## 13-HODE

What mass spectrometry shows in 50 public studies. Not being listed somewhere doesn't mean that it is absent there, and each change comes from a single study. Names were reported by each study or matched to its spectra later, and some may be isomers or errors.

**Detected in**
blood plasma (Homo sapiens); 12 studies
blood serum (Mus musculus); 5 studies
feces (Homo sapiens); 4 studies
blood plasma (Mus musculus); 4 studies
cerebrospinal fluid (Homo sapiens); 3 studies
blood (Homo sapiens); 2 studies
liver (Mus musculus); 2 studies
cecal contents (Mus musculus); 2 studies
blood plasma (Rattus norvegicus); 2 studies
feces (microbial community with Homo sapiens); 2 studies
corpus luteum (Bos taurus); 1 study
mother bulb (Corydalis yanhusuo); 1 study
son bulb (Corydalis yanhusuo); 1 study
head (Drosophila melanogaster); 1 study
cultured cells (Eggerthella lenta); 1 study
cultured cells (Fusobacterium nucleatum); 1 study
umbilical cord blood plasma (Homo sapiens); 1 study
liver (Homo sapiens); 1 study
urine (Homo sapiens); 1 study
colon mucosa (Homo sapiens); 1 study
thyroid (Homo sapiens); 1 study
blood serum (Homo sapiens); 1 study
liver (Macaca fascicularis); 1 study
blood serum (Macaca fascicularis); 1 study
hepatic portal vein serum (Macaca fascicularis); 1 study
bronchoalveolar lavage fluid (Macaca mulatta); 1 study
blood plasma (Macaca mulatta); 1 study
left lung (Macaca mulatta); 1 study
right lung (Macaca mulatta); 1 study
trachea (Macaca mulatta); 1 study
heart (Mus musculus); 1 study
adipose tissue (Mus musculus); 1 study
cecal contents (Mus musculus with Eggerthella lenta); 1 study
large intestine contents (Mus musculus); 1 study
large intestine contents (Mus musculus with Eggerthella lenta); 1 study
small intestine contents (Mus musculus); 1 study
small intestine contents (Mus musculus with Eggerthella lenta); 1 study
dorsal root ganglion (Mus musculus); 1 study
colon (Mus musculus); 1 study
feces (Mus musculus); 1 study
blood plasma (Ovis aries); 1 study
adipose tissue (Ovis aries); 1 study
pulmonary artery (Ovis aries); 1 study
colon (Rattus norvegicus); 1 study
gastrocnemius muscle (Rattus norvegicus); 1 study
heart (Rattus norvegicus); 1 study
kidney (Rattus norvegicus); 1 study
lung (Rattus norvegicus); 1 study
brown adipose tissue (Rattus norvegicus); 1 study
white adipose tissue (Rattus norvegicus); 1 study
urine (Rattus norvegicus); 1 study
stool culture (microbial community); 1 study

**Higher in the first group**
blood plasma of adult humans; NAFLD vs healthy control: 1.8x (n=18)
blood plasma of healthy adult volunteers; day 9 (after antibiotics and bowel purge) vs baseline, on omnivore diet: 1.7x (n=10)
plasma of young adult volunteers; immediately after 90-minute run vs before run: 2.4x (n=19)
blood plasma of male F344 Pirc rats; low-dose TP-252 vs control diet: 1.7x (n=7)
anaerobic liquid cultures of Eggerthella lenta (cells and medium); 48 h vs 6 h of growth in Mega-R medium: 1.7x (n=3)
anaerobic liquid cultures of Fusobacterium nucleatum (cells and medium); 48 h vs 6 h of growth in Mega medium: 1.8x (n=3)
stool of healthy adult volunteers; vegan diet vs omnivore diet: 3.7x (n=8)
feces of infants and young children; age 24 months vs birth: 3.2x (n=40)
mother bulbs of field-grown Corydalis yanhusuo; maturity period vs expansion period: 2x (n=3)
son bulbs of field-grown Corydalis yanhusuo; maturity period vs expansion period: 1.8x (n=3)

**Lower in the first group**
tumor-adjacent normal colon of male F344 Pirc rats; high-dose TP-252 plus naproxen vs control diet: 1.9x (n=7)
L4-L5 dorsal root ganglia of adult mice injected with AAV9-Pirt; PP2Cm conditional knockout vs control: 1.7x (n=6)
stool of healthy adult volunteers; exclusive enteral nutrition diet vs omnivore diet: 2.5x (n=10)
liver of weanling male mice born to dams fed chow or Western-style diet; maternal Western-style diet vs maternal chow diet: 2.2x (n=3)